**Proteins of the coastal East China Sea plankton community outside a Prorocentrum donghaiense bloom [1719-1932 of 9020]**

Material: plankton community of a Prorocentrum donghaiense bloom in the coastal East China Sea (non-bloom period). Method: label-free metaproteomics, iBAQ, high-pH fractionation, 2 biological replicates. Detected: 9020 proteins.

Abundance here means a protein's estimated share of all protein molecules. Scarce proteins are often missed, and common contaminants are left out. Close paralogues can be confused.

* Unigene138609_All 1-177 93 623 hypothetical protein F443_10661 from Phytophthora parasitica: 65 ppm
* CL22912.Contig1_All 1-61 18 200 trichocyst-like protein 3-1 from Pyrenomonas helgolandii: 65 ppm
* Unigene127829_All 1-151 8 460 hypothetical protein EUTSA_v10029042mg from Eutrema salsugineum: 65 ppm
* CL2972.Contig9_All 1-95 3 287 cytochrome c550 from Aureococcus anophagefferens: 65 ppm
* Unigene119641_All 1-206 82 699 conserved unknown protein from Ectocarpus siliculosus: 65 ppm
* CL56988.Contig3_All 1-300 39 938 hypothetical protein EMIHUDRAFT_441206 from Emiliania huxleyi: 65 ppm
* CL36123.Contig2_All 1-82 16 261 prohibitin from Karlodinium veneficum: 65 ppm
* CL25319.Contig3_All 1-100 19 318 basic chromosomal protein HCC4 from Crypthecodinium cohnii: 65 ppm
* CL62450.Contig2_All 1-177 185 715 hypothetical protein EMIHUDRAFT_439283 from Emiliania huxleyi: 65 ppm
* Unigene21807_All 1-127 26 406 predicted protein from Thalassiosira pseudonana: 65 ppm
* Unigene48804_All: 65 ppm
* Unigene503805_All_1: 65 ppm
* Unigene36671_All 1-579 20 1756 putative, Dynein intermediate chain from Ectocarpus siliculosus: 65 ppm
* CL54704.Contig1_All 1-267 35 835 hypothetical protein CHLNCDRAFT_59721 from Chlorella variabilis: 65 ppm
* CL19660.Contig1_All 1-382 164 1309 hypothetical protein THAOC_03565 from Thalassiosira oceanica: 65 ppm
* Unigene154977_All 1-98 1 294 methionine S-adenosyl transferase, partial from Thalassionema nitzschioides: 65 ppm
* CL21530.Contig1_All 1-652 219 2174 predicted protein from Ostreococcus lucimarinus: 65 ppm
* Unigene118657_All 1-299 37 933 light-harvesting protein, partial from Symbiodinium sp. C3: 65 ppm
* CL36309.Contig6_All: 65 ppm, seen in 1 of 2
* CL24042.Contig2_All 1-389 63 1229 calponin domain-containing protein from Noctiluca scintillans: 65 ppm
* CL16636.Contig3_All 1-680 91 2130 predicted protein from Ostreococcus lucimarinus: 64 ppm
* CL20287.Contig5_All 1-92 26 301 hypothetical protein THAOC_09147 from Thalassiosira oceanica: 64 ppm
* Unigene123652_All 1-240 100 819 PREDICTED: nuclease PA3 isoform X1 from Zea mays: 64 ppm
* Unigene175630_All 1-557 104 1774 mitochondriatargeted chaperonin putative from Albugo laibachii: 64 ppm
* Unigene320886_All 1-142 23 448 carbonic anhydrase, putative from Ricinus communis: 64 ppm
* Unigene355616_All 1-162 43 528 PREDICTED: myosin regulatory light chain 2-like, partial from Phoenix dactylifera: 64 ppm
* Unigene348_All 1-316 671 1618 chloroplast soluble peridinin-chlorophyll a-binding protein precursor from Symbiodinium microadriaticum: 64 ppm
* Unigene9874_All 1-119 31 387 ribosomal protein L34 from Ectocarpus siliculosus: 64 ppm
* CL27350.Contig3_All 1-178 60 593 hypothetical protein GUITHDRAFT_154446 from Guillardia theta: 64 ppm
* CL36110.Contig2_All 1-335 82 1086 UDP-glucose 4-epimerase from Cyanidioschyzon merolae: 64 ppm
* Unigene365_All 1-311 193 1125 chloroplast soluble peridinin-chlorophyll a-binding protein precursor from Symbiodinium sp. clade B isolate Pk702: 64 ppm
* CL32292.Contig3_All from Brassica napus: 64 ppm
* CL53917.Contig3_All 1-384 55 1206 hypothetical protein COCSUDRAFT_52595 from Coccomyxa subellipsoidea: 64 ppm
* CL46570.Contig8_All 1-427 27 1307 fructose-1,6-bisphosphate aldolase class II from Emiliania huxleyi: 64 ppm
* Unigene146149_All 1-183 5 553 PREDICTED: probable phospholipid hydroperoxide glutathione peroxidase 6, mitochondrial-like from Setaria italica: 64 ppm
* Unigene100136_All 1-312 69 1004 PREDICTED: 60S acidic ribosomal protein P0-like from Cucumis melo: 64 ppm
* Unigene421287_All 1-306 15 932 hypothetical protein THAOC_08069 from Thalassiosira oceanica: 64 ppm
* CL23413.Contig1_All 1-434 45 1346 phosphoglycerate kinase from Isochrysis galbana: 64 ppm
* Unigene129284_All 1-265 10 804 hypothetical protein COCSUDRAFT_39269 from Coccomyxa subellipsoidea: 64 ppm
* Unigene106408_All 1-72 78 293 mitochondrial ATP synthase F1 epsilon subunit-like protein 2 from Karlodinium veneficum: 64 ppm
* CL8701.Contig5_All 1-283 352 1200 PREDICTED: putative leucine-rich repeat receptor-like serine/threonine-protein kinase At2g19230 from Brachypodium distachyon: 64 ppm, seen in 1 of 2
* CL20325.Contig4_All: 63 ppm
* Unigene287172_All 1-179 19 555 ADP-ribosylation factor-like protein 3 from Oxyrrhis marina: 63 ppm
* Unigene60859_All 1-358 86 1159 hypothetical protein EMIHUDRAFT_439471 from Emiliania huxleyi: 63 ppm
* CL2633.Contig3_All 1-382 72 1217 predicted protein from Phaeodactylum tricornutum: 63 ppm
* CL35166.Contig2_All 1-903 188 2896 preprotein translocase subunit from Nannochloropsis gaditana: 63 ppm
* Unigene120014_All 1-105 89 403 hypothetical protein from Pfiesteria piscicida: 63 ppm
* CL8861.Contig3_All 1-226 99 776 eukaryotic initiation factor 4E from Pfiesteria piscicida: 63 ppm
* CL43455.Contig1_All: 63 ppm
* CL1125.Contig16_All 1-274 104 925 mitochondrial succinate dehydrogenase iron-sulphur subunit-like protein 2 from Karlodinium veneficum: 63 ppm
* CL1270.Contig2_All 1-194 1 582 triose-phosphate isomerase from Emiliania huxleyi: 63 ppm
* CL14050.Contig3_All 1-576 282 2009 predicted protein from Micromonas sp. RCC299: 63 ppm
* CL48211.Contig4_All 1-1167 262 3762 predicted protein from Micromonas sp. RCC299: 63 ppm
* CL56987.Contig2_All: 63 ppm
* Unigene175823_All 1-180 104 643 triose-phosphate isomerase from Emiliania huxleyi: 63 ppm
* CL16087.Contig1_All 1-184 126 677 hypothetical protein VOLCADRAFT_110015 from Volvox carteri: 63 ppm
* Unigene282232_All 1-67 83 283 major basic nuclear protein from Karlodinium veneficum: 63 ppm
* Unigene435920_All 1-260 35 814 hypothetical protein THAOC_04180 from Thalassiosira oceanica: 63 ppm
* CL22181.Contig2_All 1-80 278 517 lipoamide acyltransferase component of branched-chain alpha-keto acid dehydrogenase complex, putative from Phytophthora infestans: 63 ppm
* CL573.Contig3_All 1-455 122 1486 pontin from Volvox carteri: 63 ppm
* CL30578.Contig1_All 1-201 8 610 hypothetical protein GUITHDRAFT_166304 from Guillardia theta: 63 ppm
* CL64712.Contig1_All 1-225 378 1052 hypothetical protein GUITHDRAFT_160740 from Guillardia theta: 63 ppm
* CL27956.Contig4_All 1-142 51 476 RS18, ribosomal protein 18 40S small ribosomal subunit from Thalassiosira pseudonana: 63 ppm
* CL48705.Contig3_All 1-287 110 970 hypothetical protein JCGZ_15039 from Jatropha curcas: 62 ppm
* Unigene119640_All 1-206 85 702 conserved unknown protein from Ectocarpus siliculosus: 62 ppm
* Unigene23300_All 1-195 151 735 catechol-O-methyltransferase from Emiliania huxleyi: 62 ppm, seen in 1 of 2
* CL944.Contig2_All 1-185 58 612 RS7, ribosomal protein 7 from Thalassiosira pseudonana: 62 ppm
* Unigene173418_All 1-146 39 476 glutathione S-transferase 3 from Laminaria digitata: 62 ppm
* CL25558.Contig3_All 1-531 50 1642 type I chaperonin GroEL from Rhodomonas salina: 62 ppm
* CL44411.Contig3_All 1-105 7 321 histone H4 from Volvox carteri: 62 ppm
* Unigene178586_All 1-463 101 1489 Protein disulfide-isomerase, PDIA-5 Membrane from Chondrus crispus: 62 ppm
* Unigene136390_All 1-381 38 1180 putative calreticulin precursor, calnexin from Aureococcus anophagefferens: 62 ppm
* Unigene36742_All 1-429 105 1391 4-aminobutyrate transaminase from Galdieria sulphuraria: 62 ppm
* Unigene175933_All 1-891 1 2673 atp-citrate synthase from Nannochloropsis gaditana: 62 ppm, seen in 1 of 2
* CL23986.Contig8_All: 62 ppm
* Unigene156392_All 1-280 176 1015 hypothetical protein AMTR_s00078p00099060 from Amborella trichopoda: 62 ppm
* Unigene539973_All 1-466 2 1399 F-type H+-transporting ATPase subunit beta from Galdieria sulphuraria: 62 ppm
* CL4554.Contig5_All 1-172 31 546 hypothetical protein GUITHDRAFT_150128 from Guillardia theta: 62 ppm
* Unigene105351_All 1-101 31 333 hypothetical protein THAOC_18320 from Thalassiosira oceanica: 62 ppm
* Unigene39745_All 1-441 9 1331 polyprotein from Heterocapsa triquetra: 62 ppm
* Unigene39828_All 1-61 3 185 cyclophilin, partial from Prorocentrum minimum: 62 ppm
* CL68843.Contig9_All 1-272 4 819 tufA gene product (chloroplast) from Pedinomonas minor: 62 ppm
* Unigene545954_All 1-254 196 957 fucoxanthin chlorophyll a/c light-harvesting protein from Thalassiosira pseudonana: 62 ppm
* Unigene126503_All 1-370 32 1141 glyceraldehyde-3-phosphate dehydrogenase precursor from Thalassiosira pseudonana: 61 ppm
* Unigene424618_All 1-264 36 827 PREDICTED: alpha carbonic anhydrase 7-like from Musa acuminata: 61 ppm
* CL499.Contig10_All 1-422 56 1321 glyceraldehyde-3-phosphate dehydrogenase from Symbiodinium muscatinei: 61 ppm
* CL45376.Contig2_All 1-293 131 1009 hypothetical protein GUITHDRAFT_151698 from Guillardia theta: 61 ppm
* Unigene2598_All 1-292 52 927 mitochondrial 2-oxoglutarate/malate translocator from Karlodinium veneficum: 61 ppm
* CL23986.Contig6_All 1-596 253 2040 predicted protein from Micromonas sp. RCC299: 61 ppm
* CL43964.Contig2_All 1-331 345 1337 branched-chain amino acid aminotransferase from Emiliania huxleyi: 61 ppm
* Unigene127128_All 1-149 56 502 unnamed protein product from Vitis vinifera: 61 ppm
* CL30518.Contig1_All 1-205 47 661 hypothetical protein THAOC_04305 from Thalassiosira oceanica: 61 ppm
* Unigene28825_All 1-166 66 563 hypothetical protein THAOC_01142 from Thalassiosira oceanica: 61 ppm, seen in 1 of 2
* Unigene142618_All 1-337 27 1037 component of cytosolic 80S ribosome and 60S large subunit from Volvox carteri: 61 ppm
* CL19129.Contig4_All 1-600 76 1875 hypothetical protein H310_04417 from Aphanomyces invadans: 61 ppm
* Unigene130490_All 1-198 1 594 hypothetical protein MIMGU_mgv1a013531mg from Erythranthe guttata: 61 ppm
* Unigene6019_All 1-161 226 708 unknown from Pfiesteria piscicida: 61 ppm
* Unigene24117_All 1-242 106 831 Protein MEI2-like 1 from Auxenochlorella protothecoides: 61 ppm
* Unigene119801_All 1-660 130 2109 unnamed protein product from Blastocystis hominis: 61 ppm
* Unigene84840_All 1-206 288 905 mitochondrial cytochrome c1, partial from Karlodinium veneficum: 61 ppm
* Unigene25852_All 1-209 127 753 hypothetical protein, variant 1 from Phytophthora parasitica: 61 ppm
* CL29699.Contig3_All 1-230 116 805 hypothetical protein EUTSA_v10000977mg from Eutrema salsugineum: 60 ppm, seen in 1 of 2
* Unigene99312_All 1-443 7 1335 predicted protein from Ostreococcus lucimarinus: 60 ppm
* Unigene65002_All 1-388 72 1235 hypothetical protein AURANDRAFT_36266 from Aureococcus anophagefferens: 60 ppm
* Unigene22838_All 1-650 21 1970 unnamed protein product from Blastocystis hominis: 60 ppm
* CL53291.Contig2_All 1-344 97 1128 hypothetical protein THAOC_35231 from Thalassiosira oceanica: 60 ppm
* Unigene564127_All 1-112 43 378 hypothetical protein AURANDRAFT_8613, partial from Aureococcus anophagefferens: 60 ppm
* CL28179.Contig3_All: 60 ppm
* CL2338.Contig2_All 1-275 66 890 voltage-dependent anion-selective channel protein, putative from Phytophthora infestans: 60 ppm
* Unigene43015_All 1-299 33 929 hypothetical protein THAOC_18896 from Thalassiosira oceanica: 60 ppm
* CL14652.Contig3_All 1-653 116 2074 dynamin GTPase putative from Albugo laibachii: 60 ppm
* CL281.Contig29_All 1-307 2 922 hypothetical protein EMIHUDRAFT_434648 from Emiliania huxleyi: 60 ppm
* CL24132.Contig6_All ATP synthase subunit b, chloroplastic: 60 ppm
* Unigene84617_All 1-358 60 1133 hypothetical protein AURANDRAFT_63826 from Aureococcus anophagefferens: 60 ppm
* CL1859.Contig5_All: 60 ppm
* Unigene252365_All 1-188 18 581 hypothetical protein GUITHDRAFT_166637 from Guillardia theta: 60 ppm
* CL9347.Contig4_All 1-106 6 323 60S ribosomal proteins L8 and L2/40S ribosomal protein S15 fusion protein from Oxyrrhis marina: 60 ppm
* Unigene166848_All 1-164 490 981 chloroplast light harvesting protein isoform 6 from Karlodinium veneficum: 60 ppm
* CL65946.Contig8_All 1-135 116 520 hypothetical protein MIMGU_mgv1a015813mg from Erythranthe guttata: 60 ppm
* Unigene99687_All 1-119 62 418 hypothetical protein EMIHUDRAFT_101973 from Emiliania huxleyi: 59 ppm
* Unigene244418_All 1-103 30 338 histone H2B from Phytophthora infestans: 59 ppm, seen in 1 of 2
* Unigene142062_All 1-311 14 946 light-harvesting complex protein Lhcc6 precursor from Rhodomonas sp. CS24: 59 ppm
* Unigene147_All 1-185 3 557 beta-tubulin from Protoopalina japonica: 59 ppm
* Unigene103672_All 1-598 47 1840 V-type ATPase, A subunit from Aphanomyces invadans: 59 ppm
* CL2257.Contig2_All 1-116 114 461 ribosomal protein L22 from Pfiesteria piscicida: 59 ppm, seen in 1 of 2
* CL198.Contig4_All: 59 ppm, seen in 1 of 2
* Unigene409375_All 1-321 8 970 conserved unknown protein from Ectocarpus siliculosus: 59 ppm
* Unigene117886_All 1-203 45 653 60S ribosomal protein L15e isoform 2 from Galdieria sulphuraria: 59 ppm
* CL56910.Contig2_All 1-645 81 2015 unnamed protein product from Blastocystis hominis: 59 ppm
* Unigene446654_All 1-231 28 720 hypothetical protein AURANDRAFT_18647 from Aureococcus anophagefferens: 59 ppm
* CL12600.Contig3_All 1-300 50 949 Glutaredoxin from Nannochloropsis gaditana: 59 ppm
* CL2080.Contig7_All 1-276 764 1591 kinase-like protein from Coccomyxa subellipsoidea: 59 ppm
* Unigene31050_All 1-256 17 784 light harvesting protein from Emiliania huxleyi: 59 ppm
* CL380.Contig8_All 1-725 2 2176 hypothetical protein GUITHDRAFT_160160 from Guillardia theta: 59 ppm
* Unigene279550_All 1-94 79 360 hypothetical protein from Pfiesteria piscicida: 59 ppm
* Unigene61483_All 1-138 151 564 hypothetical protein H310_03545 from Aphanomyces invadans: 59 ppm
* Unigene48888_All 1-332 102 1097 seduheptulose bisphosphatase from Phaeodactylum tricornutum: 59 ppm
* ALDC 1-365 75 1169 Fructose-bisphosphate aldolase, cytoplasmic isozyme from Cicer arietinum: 58 ppm
* Unigene142339_All 1-345 112 1146 hypothetical protein H310_10261 from Aphanomyces invadans: 58 ppm
* CL63142.Contig13_All 1-645 115 2049 predicted protein from Ostreococcus lucimarinus: 58 ppm
* Unigene56699_All 1-174 42 563 hypothetical protein GUITHDRAFT_154883 from Guillardia theta: 58 ppm
* CL7871.Contig1_All: 58 ppm
* CL1912.Contig5_All 1-1341 11 4033 hypothetical protein GUITHDRAFT_68771 from Guillardia theta: 58 ppm
* Unigene799_All: 58 ppm
* CL56472.Contig1_All 1-199 113 709 hypothetical protein GUITHDRAFT_73637 from Guillardia theta: 58 ppm
* Unigene147190_All 1-173 2 520 predicted protein from Hordeum vulgare: 58 ppm
* CL67064.Contig4_All 1-324 8 979 PREDICTED: D-3-phosphoglycerate dehydrogenase 3, chloroplastic-like from Brachypodium distachyon: 58 ppm
* Unigene60549_All 1-478 325 1758 predicted protein from Micromonas sp. RCC299: 58 ppm
* CL2685.Contig2_All 1-397 407 1597 hypothetical protein EMIHUDRAFT_102634 from Emiliania huxleyi: 57 ppm
* CL21178.Contig2_All 1-142 35 460 hypothetical protein M569_10962, partial from Genlisea aurea: 57 ppm
* Unigene122706_All 1-140 165 584 hypothetical protein AURANDRAFT_69941 from Aureococcus anophagefferens: 57 ppm, seen in 1 of 2
* Unigene23086_All 1-465 575 1969 hypothetical protein H310_15036, partial from Aphanomyces invadans: 57 ppm
* Unigene98265_All 1-168 2 505 hypothetical protein CHLNCDRAFT_56085 from Chlorella variabilis: 57 ppm
* Unigene178479_All 1-247 76 816 PREDICTED: uncharacterized oxidoreductase C663.09c-like from Fragaria vesca: 57 ppm
* Unigene88278_All 1-140 49 468 PREDICTED: 60S ribosomal protein L28-1-like from Nicotiana tomentosiformis: 57 ppm
* CL10388.Contig1_All 1-238 72 785 hypothetical protein THAOC_34210 from Thalassiosira oceanica: 57 ppm
* CL2056.Contig4_All 1-225 66 740 hypothetical protein EMIHUDRAFT_101973 from Emiliania huxleyi: 57 ppm
* Unigene101672_All 1-251 30 782 hypothetical protein THAOC_03916 from Thalassiosira oceanica: 57 ppm
* Unigene194685_All 1-130 1 390 predicted protein from Phaeodactylum tricornutum: 57 ppm
* Unigene180239_All 1-111 1 333 ribosomal protein L27a from Oxyrrhis marina: 57 ppm
* Unigene33287_All 1-187 43 603 60S ribosomal protein L6 (YL 16 like) from Cyanophora paradoxa: 57 ppm
* Unigene39772_All 1-358 152 1225 class II fructose-1,6-bisphosphate aldolase from Guillardia theta: 57 ppm
* Unigene195040_All 1-148 72 515 PREDICTED: calmodulin-3 from Brachypodium distachyon: 57 ppm
* Unigene137796_All 1-129 100 486 PREDICTED: signal recognition particle 19 kDa protein-like from Citrus sinensis: 57 ppm
* CL13056.Contig1_All 1-310 53 982 oxygen-evolving enhancer protein 1 of photosystem II from Emiliania huxleyi: 57 ppm
* Unigene161283_All 1-140 68 487 methionine-S-sulfoxide reductase MsrA1 from Chlamydomonas reinhardtii: 57 ppm
* Unigene525525_All 1-132 3 398 ribosomal protein S23e from Oxyrrhis marina: 57 ppm
* Unigene460478_All 1-74 1 222 small subunit ribosomal protein S11e, cytoplasmic from Guillardia theta: 56 ppm
* CL30928.Contig2_All 1-58 74 247 hypothetical protein EMIHUDRAFT_215646 from Emiliania huxleyi: 56 ppm
* Unigene139096_All 1-599 206 2002 PREDICTED: myosin-10-like isoform X2 from Brachypodium distachyon: 56 ppm
* Unigene60177_All 1-610 203 2032 hypothetical protein Esi_0131_0074 from Ectocarpus siliculosus: 56 ppm
* Unigene549277_All 1-387 80 1240 chloroplast sedoheptulose-1,7-bisphosphatase from Lingulodinium polyedrum: 56 ppm
* Unigene42915_All 1-242 57 782 hypothetical protein AURANDRAFT_38843 from Aureococcus anophagefferens: 56 ppm
* Unigene119324_All 1-158 569 1042 hypothetical protein EMIHUDRAFT_112694 from Emiliania huxleyi: 56 ppm
* CL32676.Contig2_All 1-118 91 444 hypothetical protein SPRG_07670 from Saprolegnia parasitica: 56 ppm
* Unigene120885_All 1-565 8 1702 nuclear mitotic apparatus protein, putative from Phytophthora infestans: 56 ppm
* CL5987.Contig9_All 1-196 40 627 conserved unknown protein from Ectocarpus siliculosus: 56 ppm
* Unigene117316_All 1-461 61 1443 predicted protein from Hordeum vulgare: 56 ppm
* CL67031.Contig3_All 1-204 51 662 rab1 family protein from Nannochloropsis gaditana: 56 ppm, seen in 1 of 2
* Unigene365315_All 1-284 4 855 PREDICTED: myosin-10-like from Brassica rapa: 56 ppm
* Unigene136707_All 1-212 3 638 hypothetical protein THAOC_34076 from Thalassiosira oceanica: 56 ppm
* CL9935.Contig1_All 1-278 135 968 mitochondrial tricarboxylate transporter-like protein 1 from Karlodinium veneficum: 56 ppm
* Unigene97750_All 1-185 98 652 protein disulfide-isomerase-like protein EhSep2 precursor from Karlodinium veneficum: 56 ppm
* CL36142.Contig3_All 1-414 71 1312 predicted protein from Micromonas sp. RCC299: 56 ppm
* Unigene64855_All 1-180 145 684 FKBP-type peptidylprolyl isomerase from Emiliania huxleyi: 56 ppm
* CL45253.Contig2_All 1-134 115 516 RL14, ribosomal protein 14 60S large ribosomal subunit from Thalassiosira pseudonana: 56 ppm
* Unigene454068_All: 55 ppm
* CL36766.Contig1_All 1-232 152 847 hypothetical protein AURANDRAFT_65345 from Aureococcus anophagefferens: 55 ppm
* CL65610.Contig2_All 1-352 346 1401 serine/threonine-protein phosphatase 5 from Zea mays: 55 ppm
* CL58485.Contig1_All 1-110 109 438 hypothetical protein F441_03990 from Phytophthora parasitica: 55 ppm
* Unigene182214_All 1-228 77 760 hypothetical protein VOLCADRAFT_93496 from Volvox carteri: 55 ppm
* Unigene162028_All 1-167 91 591 Dual specificity phosphatase, subgroup, catalytic domain from Ostreococcus tauri: 55 ppm, seen in 1 of 2
* Unigene58854_All: 55 ppm
* CL48621.Contig1_All 1-115 108 452 chloroplast acyl carrier protein from Heterocapsa triquetra: 55 ppm
* CL58924.Contig1_All 1-317 336 1286 hypothetical protein AURANDRAFT_60908 from Aureococcus anophagefferens: 55 ppm
* Unigene70888_All 1-230 60 749 predicted protein from Thalassiosira pseudonana: 55 ppm
* Unigene721448_All 1-128 1 384 pyruvate kinase from Thalassiosira pseudonana: 55 ppm
* Unigene81230_All 1-282 77 922 hypothetical protein CHLNCDRAFT_48524 from Chlorella variabilis: 55 ppm
* CL39377.Contig3_All 1-253 63 821 ATP synthase delta chain from Prorocentrum minimum: 55 ppm
* Unigene106602_All 1-299 35 931 hypothetical protein EMIHUDRAFT_455548 from Emiliania huxleyi: 55 ppm
* CL3769.Contig2_All 1-346 45 1082 NAD(P)-binding protein from Coccomyxa subellipsoidea: 55 ppm
* CL54183.Contig1_All 1-157 1 471 hypothetical protein THAOC_16311 from Thalassiosira oceanica: 55 ppm
* Unigene115095_All: 55 ppm
* Unigene145705_All 1-152 135 590 ribosomal protein S13/S18 from Helicosporidium sp. ATCC 50920: 55 ppm
* Unigene42867_All: 55 ppm
* CL63812.Contig6_All 1-328 131 1114 cAMP-dependent protein kinase from Karlodinium veneficum: 55 ppm
* Unigene149712_All: 55 ppm
* CL64083.Contig2_All: 55 ppm
* CL67666.Contig1_All 1-264 79 870 hypothetical protein THAOC_02860 from Thalassiosira oceanica: 55 ppm
* CL67233.Contig2_All 1-366 74 1171 chloroplast O-acetyl-serine lyase from Karlodinium veneficum: 55 ppm
* CL29835.Contig1_All 1-283 240 1088 hypothetical protein H257_03433 from Aphanomyces astaci: 55 ppm
* CL68313.Contig1_All 1-359 65 1141 GMP reductase from Saprolegnia diclina: 55 ppm
* Unigene88988_All: 55 ppm
* Unigene75680_All Glyceraldehyde-3-phosphate dehydrogenase, chloroplastic: 54 ppm